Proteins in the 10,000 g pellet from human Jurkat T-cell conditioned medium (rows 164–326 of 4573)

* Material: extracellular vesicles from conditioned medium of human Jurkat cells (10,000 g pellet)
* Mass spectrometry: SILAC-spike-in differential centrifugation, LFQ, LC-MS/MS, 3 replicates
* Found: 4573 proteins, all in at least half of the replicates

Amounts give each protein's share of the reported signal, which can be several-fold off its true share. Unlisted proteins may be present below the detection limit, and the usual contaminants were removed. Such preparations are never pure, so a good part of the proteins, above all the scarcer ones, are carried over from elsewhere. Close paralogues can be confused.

* HSPE1 – 10 kDa heat shock protein, mitochondrial [P61604]  0.11%, annotated in: mitochondrion
* FKBP4 – Peptidyl-prolyl cis-trans isomerase FKBP4 [Q02790]  0.11%, annotated in: cytoplasm and cytosol
* BSG – Basigin [P35613]  0.11%, annotated in: melanosome and cell membrane
* FMNL1 – Formin-like protein 1 [O95466]  0.11%, annotated in: cytoplasm and cell membrane
* FDXR – NADPH:adrenodoxin oxidoreductase, mitochondrial [P22570]  0.11%, annotated in: mitochondrion
* RPS4X – Small ribosomal subunit protein eS4, X isoform [P62701]  0.11%, annotated in: cytoplasm and nucleus
* ACTR3 – Actin-related protein 3 [P61158]  0.1%, annotated in: cytoplasm and cytoskeleton
* DSTN – Destrin [P60981]  0.1%
* RAP1GDS1 – Rap1 GTPase-GDP dissociation stimulator 1 [P52306]  0.1%, annotated in: cytoplasm and cytosol
* CCDC120 – Coiled-coil domain-containing protein 120 [Q96HB5]  0.1%, annotated in: cytoplasm and cytoskeleton
* CYBRD1 – Plasma membrane ascorbate-dependent reductase CYBRD1 [Q53TN4]  0.1%, annotated in: cell membrane and apical cell membrane
* PPP2R1A – Serine/threonine-protein phosphatase 2A 65 kDa regulatory subunit A alpha isoform [P30153]  0.1%, annotated in: cytoplasm and nucleus
* TRIM28 – Transcription intermediary factor 1-beta [Q13263]  0.1%, annotated in: nucleus
* FABP5 – Fatty acid-binding protein 5 [Q01469]  0.099%, annotated in: cytoplasm and nucleus
* RPL13 – Large ribosomal subunit protein eL13 [P26373]  0.098%, annotated in: cytoplasm
* GARS1 – Glycine--tRNA ligase [P41250]  0.098%, annotated in: cytoplasm and cell projection
* CORO1C – Coronin-1C [Q9ULV4]  0.097%, annotated in: cell membrane and cell projection
* SFPQ – Splicing factor, proline- and glutamine-rich [P23246]  0.097%, annotated in: nucleus and cytoplasm
* DHX9 – ATP-dependent RNA helicase A [Q08211]  0.096%, annotated in: nucleus and nucleoplasm
* RPS19 – Small ribosomal subunit protein eS19 [P39019]  0.095%, annotated in: cytoplasm and nucleus
* GNAQ – Guanine nucleotide-binding protein G(q) subunit alpha [P50148]  0.094%, annotated in: cell membrane and Golgi
* ATP5F1A – ATP synthase F(1) complex subunit alpha, mitochondrial [P25705]  0.094%, annotated in: mitochondrion and cell membrane
* DDX5 – Probable ATP-dependent RNA helicase DDX5 [P17844]  0.094%, annotated in: nucleus and nucleolus
* DIAPH1 – Protein diaphanous homolog 1 [O60610]  0.094%, annotated in: cell membrane and cell projection
* HNRNPH1 – Heterogeneous nuclear ribonucleoprotein H [P31943]  0.094%, annotated in: nucleus and nucleoplasm
* ACAT2 – Acetyl-CoA acetyltransferase, cytosolic [Q9BWD1]  0.094%, annotated in: cytoplasm and cytosol
* RPS9 – Small ribosomal subunit protein uS4 [P46781]  0.094%, annotated in: cytoplasm and nucleus
* DNAJA1 – DnaJ homolog subfamily A member 1 [P31689]  0.093%, annotated in: membrane and cytoplasm
* LMNB1 – Lamin-B1 [P20700]  0.093%, annotated in: nucleus
* MDH2 – Malate dehydrogenase, mitochondrial [P40926]  0.092%, annotated in: mitochondrion
* TUBB4B – Tubulin beta-4B chain [P68371]  0.092%, annotated in: cytoplasm and cytoskeleton
* RHOG – Rho-related GTP-binding protein RhoG [P84095]  0.092%, annotated in: cell membrane
* FDPS – Farnesyl pyrophosphate synthase [P14324]  0.092%, annotated in: cytoplasm
* HNRNPA1 – Heterogeneous nuclear ribonucleoprotein A1 [P09651]  0.091%, annotated in: nucleus and cytoplasm
* GNG2 – Guanine nucleotide-binding protein G(I)/G(S)/G(O) subunit gamma-2 [P59768]  0.091%, annotated in: cell membrane
* G6PD – Glucose-6-phosphate 1-dehydrogenase [P11413]  0.09%, annotated in: cytoplasm and cytosol
* ITGA4 – Integrin alpha-4 [P13612]  0.089%, annotated in: membrane
* DARS1 – Aspartate--tRNA ligase, cytoplasmic [P14868]  0.089%, annotated in: cytoplasm and cytosol
* CYFIP2 – Cytoplasmic FMR1-interacting protein 2 [Q96F07]  0.087%, annotated in: cytoplasm and nucleus
* PTPN6 – Tyrosine-protein phosphatase non-receptor type 6 [P29350]  0.087%, annotated in: cytoplasm and nucleus
* GART – Trifunctional purine biosynthetic protein adenosine-3 [P22102]  0.086%
* PSMA6 – Proteasome subunit alpha type-6 [P60900]  0.086%, annotated in: cytoplasm and nucleus
* EPRS1 – Bifunctional glutamate/proline--tRNA ligase [P07814]  0.086%, annotated in: cytoplasm and cytosol
* PCNA – Proliferating cell nuclear antigen [P12004]  0.086%, annotated in: nucleus
* ROCK1 – Rho-associated protein kinase 1 [Q13464]  0.086%, annotated in: cytoplasm and cytoskeleton
* HSP90B1 – Endoplasmin [P14625]  0.086%, annotated in: endoplasmic reticulum and sarcoplasmic reticulum lumen
* TARS1 – Threonine--tRNA ligase 1, cytoplasmic [P26639]  0.085%, annotated in: cytoplasm
* RAB8B – Ras-related protein Rab-8B [Q92930]  0.085%, annotated in: cell membrane and cytoplasmic vesicle
* YWHAQ – 14-3-3 protein theta [P27348]  0.085%, annotated in: cytoplasm
* H3C15 – Histone H3.2 [Q71DI3]  0.084%, annotated in: nucleus and chromosome
* PGD – 6-phosphogluconate dehydrogenase, decarboxylating [P52209]  0.084%, annotated in: cytoplasm
* MCM7 – DNA replication licensing factor MCM7 [P33993]  0.083%, annotated in: nucleus and chromosome
* IQGAP2 – Ras GTPase-activating-like protein IQGAP2 [Q13576]  0.082%
* PEBP1 – Phosphatidylethanolamine-binding protein 1 [P30086]  0.081%, annotated in: cytoplasm
* EIF3A – Eukaryotic translation initiation factor 3 subunit A [Q14152]  0.081%, annotated in: cytoplasm
* SH3BGRL3 – SH3 domain-binding glutamic acid-rich-like protein 3 [Q9H299]  0.08%, annotated in: cytoplasm and cytosol
* ATP1B3 – Sodium/potassium-transporting ATPase subunit beta-3 [P54709]  0.08%, annotated in: apical cell membrane and basolateral cell membrane
* SHCBP1 – SHC SH2 domain-binding protein 1 [Q8NEM2]  0.08%, annotated in: midbody and cytoplasm
* SND1 – Staphylococcal nuclease domain-containing protein 1 [Q7KZF4]  0.08%, annotated in: cytoplasm and nucleus
* ACOT7 – Cytosolic acyl coenzyme A thioester hydrolase [O00154]  0.08%, annotated in: cytoplasm and cytosol
* PA2G4 – Proliferation-associated protein 2G4 [Q9UQ80]  0.08%, annotated in: cytoplasm and nucleus
* SOD1 – Superoxide dismutase [Cu-Zn] [P00441]  0.079%, annotated in: cytoplasm and nucleus
* PABPC1/PABPC3 – Polyadenylate-binding protein 1 [P11940]  0.079%, annotated in: cytoplasm and stress granule
* DNM2 – Dynamin-2 [P50570]  0.078%, annotated in: cytoplasm and cytoskeleton
* APRT – Adenine phosphoribosyltransferase [P07741]  0.077%, annotated in: cytoplasm
* SLC1A5 – Neutral amino acid transporter B(0) [Q15758]  0.077%, annotated in: cell membrane and melanosome
* TXNRD1 – Thioredoxin reductase 1, cytoplasmic [Q16881]  0.076%, annotated in: cytoplasm and nucleus
* RPL8 – Large ribosomal subunit protein uL2 [P62917]  0.076%, annotated in: cytoplasm
* ARHGDIA – Rho GDP-dissociation inhibitor 1 [P52565]  0.076%, annotated in: cytoplasm
* CD2 – T-cell surface antigen CD2 [P06729]  0.076%, annotated in: cell membrane
* PDIA3 – Protein disulfide-isomerase A3 [P30101]  0.075%, annotated in: endoplasmic reticulum and melanosome
* KIF2A – Kinesin-like protein KIF2A [O00139]  0.075%, annotated in: cytoplasm and cytoskeleton
* CNP – 2',3'-cyclic-nucleotide 3'-phosphodiesterase [P09543]  0.075%, annotated in: membrane and melanosome
* YARS1 – Tyrosine--tRNA ligase, cytoplasmic [P54577]  0.075%, annotated in: cytoplasm and nucleus
* IARS1 – Isoleucine--tRNA ligase, cytoplasmic [P41252]  0.074%, annotated in: cytoplasm and cytosol
* ARHGEF1 – Rho guanine nucleotide exchange factor 1 [Q92888]  0.074%, annotated in: cytoplasm and membrane
* CAD – Multifunctional protein CAD [P27708]  0.073%, annotated in: cytoplasm and nucleus
* RPL4 – Large ribosomal subunit protein uL4 [P36578]  0.073%, annotated in: cytoplasm
* VAT1 – Synaptic vesicle membrane protein VAT-1 homolog [Q99536]  0.072%, annotated in: cytoplasm and mitochondrion
* RPL15 – Large ribosomal subunit protein eL15 [P61313]  0.072%, annotated in: cytoplasm
* PPA1 – Inorganic pyrophosphatase [Q15181]  0.071%, annotated in: cytoplasm
* CSNK2A1/CSNK2A3 – Casein kinase II subunit alpha [P68400]  0.071%, annotated in: nucleus
* PSME4 – Proteasome activator complex subunit 4 [Q14997]  0.071%, annotated in: cytoplasm and cytosol
* CYRIB – CYFIP-related Rac1 interactor B [Q9NUQ9]  0.071%, annotated in: membrane and mitochondrion
* RPS8 – Small ribosomal subunit protein eS8 [P62241]  0.071%, annotated in: cytoplasm and membrane
* RPSA – Small ribosomal subunit protein uS2 [P08865]  0.07%, annotated in: cell membrane and cytoplasm
* DUT – Deoxyuridine 5'-triphosphate nucleotidohydrolase, mitochondrial [P33316]  0.07%, annotated in: nucleus and mitochondrion
* PARP10 – Protein mono-ADP-ribosyltransferase PARP10 [Q53GL7]  0.07%, annotated in: nucleus and nucleolus
* GLIPR2 – Golgi-associated plant pathogenesis-related protein 1 [Q9H4G4]  0.07%, annotated in: Golgi
* MCM6 – DNA replication licensing factor MCM6 [Q14566]  0.07%, annotated in: nucleus and chromosome
* RPS2 – Small ribosomal subunit protein uS5 [P15880]  0.07%, annotated in: cytoplasm and nucleus
* CSTB – Cystatin-B [P04080]  0.07%, annotated in: cytoplasm and nucleus
* RPL26 – Large ribosomal subunit protein uL24 [P61254]  0.07%, annotated in: cytoplasm
* GNAI3 – Guanine nucleotide-binding protein G(i) subunit alpha-3 [P08754]  0.07%, annotated in: cytoplasm and cell membrane
* AHCY – Adenosylhomocysteinase [P23526]  0.069%, annotated in: cytoplasm and melanosome
* ZC3HAV1 – Zinc finger CCCH-type antiviral protein 1 [Q7Z2W4]  0.069%, annotated in: cytoplasm and nucleus
* MCM2 – DNA replication licensing factor MCM2 [P49736]  0.069%, annotated in: nucleus and chromosome
* RHOA – Transforming protein RhoA [P61586]  0.068%, annotated in: cell membrane and cytoplasm
* BST2 – Bone marrow stromal antigen 2 [Q10589]  0.068%, annotated in: Golgi and cell membrane
* PPP2CA – Serine/threonine-protein phosphatase 2A catalytic subunit alpha isoform [P67775]  0.068%, annotated in: cytoplasm and nucleus
* CD82 – CD82 antigen [P27701]  0.068%, annotated in: cell membrane and cytoplasmic vesicle
* TMPO – Lamina-associated polypeptide 2, isoform alpha [P42166]  0.068%, annotated in: nucleus and chromosome
* HNRNPC – Heterogeneous nuclear ribonucleoproteins C1/C2 [P07910]  0.067%, annotated in: nucleus
* TMSB4X – Thymosin beta-4 [P62328]  0.066%, annotated in: cytoplasm and cytoskeleton
* PRKDC – DNA-dependent protein kinase catalytic subunit [P78527]  0.065%, annotated in: nucleus and nucleolus
* RPS12 – Small ribosomal subunit protein eS12 [P25398]  0.065%, annotated in: cytoplasm and nucleus
* YBX1 – Y-box-binding protein 1 [P67809]  0.065%, annotated in: cytoplasm and nucleus
* RPS10 – Small ribosomal subunit protein eS10 [P46783]  0.065%, annotated in: cytoplasm and nucleus
* TPT1 – Translationally-controlled tumor protein [P13693]  0.065%, annotated in: cytoplasm
* RPLP0/RPLP0P6 – Large ribosomal subunit protein uL10 [P05388]  0.065%, annotated in: nucleus and cytoplasm
* HNRNPL – Heterogeneous nuclear ribonucleoprotein L [P14866]  0.064%, annotated in: nucleus and nucleoplasm
* NME2/NME2P1 – Nucleoside diphosphate kinase B [P22392]  0.064%, annotated in: cytoplasm and cell projection
* TFRC – Transferrin receptor protein 1 [P02786]  0.064%, annotated in: cell membrane and melanosome
* RPL27A – Large ribosomal subunit protein uL15 [P46776]  0.064%, annotated in: cytoplasm
* DCTN1 – Dynactin subunit 1 [Q14203]  0.063%, annotated in: cytoplasm and cytoskeleton
* SF3B3 – Splicing factor 3B subunit 3 [Q15393]  0.063%, annotated in: nucleus
* HINT1 – Adenosine 5'-monophosphoramidase HINT1 [P49773]  0.063%, annotated in: cytoplasm and nucleus
* PLCG1 – 1-phosphatidylinositol 4,5-bisphosphate phosphodiesterase gamma-1 [P19174]  0.063%, annotated in: cell projection and lamellipodium
* P4HB – Protein disulfide-isomerase [P07237]  0.063%, annotated in: endoplasmic reticulum and melanosome
* RPS13 – Small ribosomal subunit protein uS15 [P62277]  0.063%, annotated in: cytoplasm and nucleus
* UBR4 – E3 ubiquitin-protein ligase UBR4 [Q5T4S7]  0.062%, annotated in: cytoplasm and cytoskeleton
* SEPTIN6 – Septin-6 [Q14141]  0.062%, annotated in: cytoplasm and cytoskeleton
* DDX3X – ATP-dependent RNA helicase DDX3X [O00571]  0.062%, annotated in: cell membrane and nucleus
* JAM3 – Junctional adhesion molecule C [Q9BX67]  0.062%, annotated in: cell membrane and cell junction
* PAK2 – Serine/threonine-protein kinase PAK 2 [Q13177]  0.062%, annotated in: cytoplasm and nucleus
* PSMB6 – Proteasome subunit beta type-6 [P28072]  0.062%, annotated in: cytoplasm and nucleus
* PPP1R12A – Protein phosphatase 1 regulatory subunit 12A [O14974]  0.062%, annotated in: cytoplasm and cytoskeleton
* EIF2S1 – Eukaryotic translation initiation factor 2 subunit 1 [P05198]  0.061%, annotated in: cytoplasm and stress granule
* IGSF8 – Immunoglobulin superfamily member 8 [Q969P0]  0.061%, annotated in: cell membrane
* INCENP – Inner centromere protein [Q9NQS7]  0.061%, annotated in: nucleus and chromosome
* KIF5B – Kinesin-1 heavy chain [P33176]  0.061%, annotated in: cytoplasm and cytoskeleton
* ALDOC – Fructose-bisphosphate aldolase C [P09972]  0.061%
* LARS1 – Leucine--tRNA ligase, cytoplasmic [Q9P2J5]  0.061%, annotated in: cytoplasm
* AKT2 – RAC-beta serine/threonine-protein kinase [P31751]  0.061%, annotated in: cytoplasm and nucleus
* RAB8A – Ras-related protein Rab-8A [P61006]  0.061%, annotated in: cell membrane and Golgi
* ITK – Tyrosine-protein kinase ITK/TSK [Q08881]  0.06%, annotated in: cytoplasm and nucleus
* SLK – STE20-like serine/threonine-protein kinase [Q9H2G2]  0.06%, annotated in: cytoplasm
* RASAL3 – RAS protein activator like-3 [Q86YV0]  0.06%, annotated in: cytoplasm and cell cortex
* TBCB – Tubulin-folding cofactor B [Q99426]  0.06%, annotated in: cytoplasm and cytoskeleton
* ENO2 – Gamma-enolase [P09104]  0.059%, annotated in: cytoplasm and cell membrane
* FLOT1 – Flotillin-1 [O75955]  0.059%, annotated in: cell membrane and endosome
* EIF3C/EIF3CL – Eukaryotic translation initiation factor 3 subunit C [Q99613]  0.059%, annotated in: cytoplasm
* RPS14 – Small ribosomal subunit protein uS11 [P62263]  0.059%, annotated in: cytoplasm and nucleus
* NCKAP1L – Nck-associated protein 1-like [P55160]  0.059%, annotated in: cell membrane and cytoplasm
* AHSA1 – Activator of 90 kDa heat shock protein ATPase homolog 1 [O95433]  0.059%, annotated in: cytoplasm and cytosol
* TXN – Thioredoxin [P10599]  0.059%, annotated in: nucleus and cytoplasm
* ADH5 – Alcohol dehydrogenase class-3 [P11766]  0.059%, annotated in: cytoplasm
* RAB7A – Ras-related protein Rab-7a [P51149]  0.058%, annotated in: cytoplasmic vesicle and phagosome membrane
* CAMSAP3 – Calmodulin-regulated spectrin-associated protein 3 [Q9P1Y5]  0.058%, annotated in: cytoplasm and cytoskeleton
* PSMD3 – 26S proteasome non-ATPase regulatory subunit 3 [O43242]  0.058%
* RPL6 – Large ribosomal subunit protein eL6 [Q02878]  0.058%, annotated in: cytoplasm and cytosol
* NAPA – Alpha-soluble NSF attachment protein [P54920]  0.058%, annotated in: cell membrane
* MCM5 – DNA replication licensing factor MCM5 [P33992]  0.058%, annotated in: nucleus and chromosome
* ANXA11 – Annexin A11 [P50995]  0.058%, annotated in: cytoplasm and melanosome
* CSE1L – Exportin-2 [P55060]  0.057%, annotated in: cytoplasm and nucleus
* CACYBP – Calcyclin-binding protein [Q9HB71]  0.057%, annotated in: nucleus and cytoplasm
* DDX1 – ATP-dependent RNA helicase DDX1 [Q92499]  0.057%, annotated in: nucleus and cytoplasm
* ACTR2 – Actin-related protein 2 [P61160]  0.057%, annotated in: cytoplasm and cytoskeleton
* UBE2N/UBE2NL – Ubiquitin-conjugating enzyme E2 N [P61088]  0.057%, annotated in: nucleus and cytoplasm
* XRCC5 – X-ray repair cross-complementing protein 5 [P13010]  0.057%, annotated in: nucleus and nucleolus
* SLC4A7 – Sodium bicarbonate cotransporter 3 [Q9Y6M7]  0.056%, annotated in: basolateral cell membrane and apical cell membrane
* RPL7A – Large ribosomal subunit protein eL8 [P62424]  0.056%, annotated in: cytoplasm
* RUVBL2 – RuvB-like 2 [Q9Y230]  0.056%, annotated in: nucleus and nucleoplasm